**Synaptojanin-1 (Synj1), Mus musculus [Q8CHC4] (entries 1 to 173 of 346)**

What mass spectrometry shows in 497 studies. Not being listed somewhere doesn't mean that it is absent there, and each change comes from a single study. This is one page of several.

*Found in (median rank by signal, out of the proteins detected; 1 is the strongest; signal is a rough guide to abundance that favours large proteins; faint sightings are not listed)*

* prefrontal cortex	no. 74 of 5600 (4 studies, 47 to 140)
* medial prefrontal cortex	no. 70 of 2400 (1 study)
* thalamus	no. 140 of 5200 (2 studies, 78 to 200)
* cerebral cortex	no. 170 of 4400 (16 studies, middle half 130 to 370)
* hippocampus	no. 160 of 4100 (47 studies, middle half 78 to 290)
* brain	no. 170 of 4300 (47 studies, middle half 99 to 360)
* midbrain	no. 190 of 5100 (1 study)
* ventral tegmental area	no. 150 of 3200 (1 study)
* forebrain	no. 190 of 4700 (2 studies, 170 to 200)
* cultured hippocampal neurons	no. 200 of 4400 (1 study)
* striatum	no. 200 of 4700 (11 studies, middle half 170 to 260)
* corpus callosum	no. 230 of 5100 (2 studies, 150 to 320)
* hippocampal graft (Homo sapiens with Mus musculus)	no. 290 of 7600 (1 study)
* motor cortex	no. 190 of 2100 (1 study)
* cortex	no. 210 of 2500 (5 studies, 87 to 270)
* hypothalamus	no. 280 of 3900 (9 studies, middle half 210 to 390)
* nucleus accumbens	no. 200 of 1700 (4 studies, 140 to 230)
* medial forebrain bundle	no. 190 of 1500 (1 study)
* ventral mesencephalon	no. 190 of 1500 (1 study)
* caudate putamen	no. 190 of 1500 (1 study)
* frontal cortex	no. 340 of 4200 (3 studies, 320 to 440)
* olfactory bulb	no. 310 of 3600 (3 studies, 240 to 450)
* neural retina	no. 420 of 6200 (2 studies, 360 to 480)
* suprachiasmatic nucleus	no. 220 of 1500 (1 study)
* dentate gyrus	no. 350 of 3800 (2 studies, 260 to 440)
* retina	no. 320 of 3000 (16 studies, middle half 94 to 490)
* mixed forebrain culture	no. 360 of 3300 (1 study)
* hippocampal neurons	no. 530 of 7300 (2 studies, 430 to 640)
* spinal cord	no. 370 of 3300 (6 studies, 280 to 870)
* hippocampal CA pyramidal cell layer	no. 450 of 3800 (1 study)
* NSC-34 cells	no. 620 of 6300 (1 study)
* late 2-cell embryo	no. 610 of 5200 (2 studies, 580 to 650)
* cerebellum	no. 500 of 3400 (13 studies, middle half 400 to 560)
* late 1-cell embryo	no. 620 of 5200 (2 studies)
* primary neurons	no. 620 of 5000 (2 studies, 480 to 760)
* hippocampal slice culture	no. 370 of 1800 (1 study)
* spinal cord macrophages	no. 870 of 8400 (1 study)
* MII oocytes	no. 690 of 5200 (3 studies, 620 to 1100)
* MH22a cells	no. 770 of 6300 (1 study)
* brainstem	no. 700 of 5000 (2 studies, 670 to 740)
* N9 microglia	no. 800 of 6300 (1 study)
* cortico-hippocampal neurons	no. 640 of 3800 (1 study)
* forebrain excitatory neurons	no. 730 of 4700 (1 study)
* dorsal root ganglion macrophages	no. 480 of 1900 (1 study)
* liver sinusoidal endothelial cells	no. 890 of 6500 (1 study)
* Purkinje cells	no. 590 of 2600 (1 study)
* cortical neurons	no. 860 of 4900 (9 studies, middle half 620 to 1300)
* liver endothelial cells	no. 790 of 4100 (1 study)
* cortical astrocytes	no. 1000 of 6500 (1 study)
* dentate gyrus granule cell layer	no. 780 of 3700 (1 study)
* cortical neurons (Mus musculus with West Nile virus)	no. 920 of 4800 (1 study)
* glomeruli	no. 1300 of 9700 (1 study)
* quadriceps muscle	no. 870 of 4000 (1 study)
* 4-cell embryo	no. 820 of 3600 (2 studies, 640 to 1000)
* dorsal root ganglion	no. 1300 of 7900 (3 studies, 300 to 1400)
* Hoxb8-derived neutrophils	no. 890 of 3900 (1 study)
* naive CD4+ T cells	no. 1000 of 4200 (2 studies, 720 to 1300)
* mast cells	no. 1300 of 6600 (1 study)
* 8-cell embryo	no. 1000 of 3900 (2 studies, 750 to 1300)
* circle of Willis	no. 1100 of 4000 (1 study)
* mini-oocytes	no. 1400 of 6000 (1 study)
* B16-F10 cells	no. 1500 of 7400 (1 study)
* sciatic nerve	no. 1400 of 6400 (5 studies, 1100 to 1500)
* preosteoclasts	no. 1400 of 5600 (1 study)
* B16 cells	no. 1400 of 5600 (1 study)
* lung neutrophils	no. 1200 of 4000 (2 studies)
* embryo head	no. 1600 of 7400 (1 study)
* MutuDC cells	no. 1500 of 6400 (1 study)
* full-grown oocytes	no. 1100 of 3200 (2 studies)
* cone photoreceptors	no. 640 of 1100 (1 study)
* spermatocytes	no. 1600 of 7000 (1 study)
* synovial fluid cells	no. 1200 of 3100 (1 study)
* bone marrow-derived macrophages	no. 1600 of 5600 (10 studies, middle half 800 to 1700)
* Th17 cells	no. 1600 of 6000 (1 study)
* glomerular endothelial cells	no. 1300 of 4000 (1 study)
* lymph node T cells	no. 1800 of 7000 (1 study)
* alveolar macrophages	no. 1400 of 4000 (1 study)
* reticulocytes	no. 970 of 2000 (1 study)
* 1-cell embryo	no. 1000 of 2000 (2 studies, 940 to 1100)
* cortical GFP-negative cells	no. 1500 of 4700 (1 study)
* inhibitory forebrain neurons	no. 1400 of 3800 (1 study)
* 2-cell embryo	no. 980 of 1800 (2 studies, 890 to 1100)
* kidney glomerulus	no. 2200 of 8800 (1 study)
* blood myeloid cells	no. 1800 of 6000 (1 study)
* back skin dermis	no. 1000 of 1900 (1 study)
* heart left ventricle	no. 1700 of 5100 (1 study)
* cecal submucosal edema	no. 1100 of 2100 (1 study)
* podocytes	no. 1800 of 5500 (2 studies, 1700 to 2000)
* B cells	no. 2100 of 7000 (2 studies, 940 to 3200)
* Hoxb8-derived macrophages	no. 1800 of 5100 (2 studies, 1600 to 2000)
* natural killer cells	no. 1700 of 4600 (1 study)
* bone marrow neutrophils	no. 1600 of 4000 (3 studies, 1100 to 2500)
* immortalized macrophages	no. 1800 of 4900 (1 study)
* blastocyst	no. 1900 of 5200 (2 studies, 1500 to 2200)
* cancer-associated fibroblasts	no. 1900 of 5500 (1 study)
* metaphase II oocytes	no. 1100 of 1600 (1 study)
* peritoneal exudate cells	no. 1900 of 4700 (1 study)
* osteoclasts	no. 1600 of 3400 (1 study)
* Th2 cells	no. 2400 of 7200 (2 studies, 2000 to 2700)
* bone marrow monocytes	no. 1800 of 4100 (1 study)
* spleen	no. 2400 of 7500 (9 studies, middle half 2100 to 4100)
* oocytes	no. 1700 of 3600 (2 studies, 1600 to 1900)
* CD4+ T cells	no. 2500 of 7100 (5 studies, 2100 to 3700)
* pancreatic islets	no. 2500 of 7200 (4 studies, 2300 to 2700)
* cultured microglia	no. 2500 of 7000 (1 study)
* activated splenocytes	no. 2100 of 5000 (1 study)
* nucleus pulposus	no. 2000 of 4300 (1 study)
* round spermatids	no. 2400 of 6100 (2 studies, 1700 to 3200)
* spinal cord stem cell cultures	no. 2200 of 4900 (1 study)
* spinal cord neural stem cells	no. 2300 of 5400 (1 study)
* bone marrow	no. 2800 of 7600 (2 studies, 2100 to 3400)
* CD8+ T cells	no. 2700 of 6900 (8 studies, middle half 2400 to 3200)
* paw skin	no. 2700 of 6900 (2 studies, 1200 to 4100)
* brain endothelial cells	no. 2400 of 5500 (3 studies, 1800 to 2700)
* peritoneal macrophages	no. 2700 of 6800 (1 study)
* bone marrow-derived dendritic cells (Mus musculus with Murine coronavirus)	no. 1700 of 2600 (1 study)
* microglia	no. 2600 of 6000 (9 studies, middle half 1900 to 2900)
* lung	no. 2600 of 6300 (14 studies, middle half 1700 to 3200)
* GT1-7 cells	no. 2200 of 4200 (1 study)
* lung tumor	no. 2500 of 5500 (1 study)
* bone marrow-derived dendritic cells	no. 1700 of 2600 (1 study)
* astrocytes	no. 2800 of 6800 (2 studies, 1700 to 4000)
* immortalized bone marrow-derived macrophages	no. 2200 of 3900 (4 studies, 1900 to 3200)
* macrophages	no. 2700 of 5500 (2 studies, 2200 to 3200)
* ileum	no. 2900 of 6100 (1 study)
* gonadal white adipocytes	no. 3200 of 7600 (1 study)
* CGR8 cells	no. 2900 of 6000 (1 study)
* muscle stem cells	no. 3100 of 6900 (1 study)
* liver	no. 3000 of 6500 (29 studies, middle half 2300 to 3400)
* induced regulatory T cells	no. 2300 of 3800 (1 study)
* blood basophils	no. 2300 of 3700 (1 study)
* glomerulus	no. 2700 of 5100 (4 studies, 1400 to 3900)
* peritoneal mast cells	no. 2600 of 4700 (1 study)
* gonadal adipose tissue	no. 3100 of 6400 (1 study)
* right atrium	no. 2800 of 5500 (2 studies)
* large intestine	no. 3300 of 7300 (1 study)
* tenocytes	no. 3000 of 6200 (1 study)
* proximal colon	no. 3000 of 5900 (1 study)
* splenic red pulp macrophages	no. 3100 of 6400 (1 study)
* small intestine	no. 3000 of 6000 (2 studies, 2600 to 3400)
* IMG microglial cells	no. 3400 of 7700 (2 studies, 3200 to 3700)
* intestine	no. 3400 of 7600 (3 studies, 3100 to 4100)
* RAW264.7 cells	no. 2700 of 4900 (3 studies, 1500 to 3100)
* embryonic fibroblasts	no. 3200 of 6800 (11 studies, middle half 2600 to 3600)
* neocortex	no. 2800 of 5100 (1 study)
* colon epithelial cells	no. 3200 of 6800 (3 studies, 2500 to 3200)
* cortical cultures	no. 2600 of 4200 (1 study)
* cortical cultures (Mus musculus with Human alphaherpesvirus 1)	no. 2500 of 4100 (1 study)
* pelvis	no. 3100 of 6100 (1 study)
* embryonic cerebral cortex	no. 3100 of 6200 (2 studies, 3100 to 3200)
* left atrium	no. 2900 of 5300 (2 studies, 2900 to 3000)
* heart	no. 2800 of 4800 (10 studies, middle half 2600 to 3200)
* blood progenitor cells	no. 3700 of 8300 (1 study)
* fibroblasts	no. 3200 of 6400 (2 studies, 3000 to 3400)
* femur	no. 3200 of 6200 (1 study)
* lung fibroblasts	no. 3400 of 7100 (1 study)
* pericytes	no. 2900 of 5000 (1 study)
* mIMCD3 cells	no. 3000 of 5400 (1 study)
* distal colon	no. 3200 of 6000 (1 study)
* diaphragm	no. 3200 of 6100 (1 study)
* testis	no. 3400 of 6600 (6 studies, 650 to 6000)
* epididymal white adipose tissue	no. 3300 of 6200 (3 studies, 3100 to 5000)
* spermatogonia	no. 3600 of 7300 (1 study)
* naive CD8+ T cells	no. 2900 of 4700 (2 studies, 2600 to 3100)
* bEnd.3 cells	no. 3100 of 5300 (2 studies, 3000 to 3100)
* forearm bone	no. 3400 of 6400 (1 study)
* soleus muscle	no. 3000 of 5000 (3 studies, 1600 to 3500)
* left ventricle	no. 3000 of 4900 (3 studies, 2800 to 3300)
* ovary	no. 3600 of 6900 (2 studies, 3200 to 4000)
* neuroblastoma tumor	no. 3900 of 8200 (2 studies, 3000 to 4900)
* AML cells	no. 3300 of 5600 (1 study)
* posterior presomitic mesoderm	no. 3800 of 7400 (1 study)
* colon	no. 4100 of 8800 (3 studies, 2400 to 6000)